== LOC106567410, Calcium-transporting ATPase in Salmo salar [A0A1S3LM75] ==

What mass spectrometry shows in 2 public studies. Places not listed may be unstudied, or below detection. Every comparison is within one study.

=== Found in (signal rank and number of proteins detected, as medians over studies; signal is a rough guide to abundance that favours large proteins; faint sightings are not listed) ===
telencephalon — no. 870 of 9700 (1 study)
skin mucus — no. 480 of 860 (1 study)
cerebellum — no. 1600 of 9300 (1 study)
medulla oblongata — no. 1800 of 9100 (1 study)
optic tectum — no. 2400 of 9400 (1 study)
pituitary gland — no. 4600 of 9400 (1 study)